**Putative NBPF family member NBPF5 (NBPF5P), Homo sapiens**

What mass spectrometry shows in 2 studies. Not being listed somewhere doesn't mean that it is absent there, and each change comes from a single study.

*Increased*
- human induced pluripotent stem cells differentiated into keratinocytes in culture; day 17 of differentiation vs day 0: 2.2x (n=5)
- human induced pluripotent stem cells differentiated into keratinocytes in culture; passage 0 vs day 17 of differentiation: 1.8x (n=5)
- human SEM B-cell acute lymphoblastic leukemia cells carrying an auxin-inducible degron on CTCF; CTCF degradation by IAA (48 h) vs untreated: 1.3x (n=3)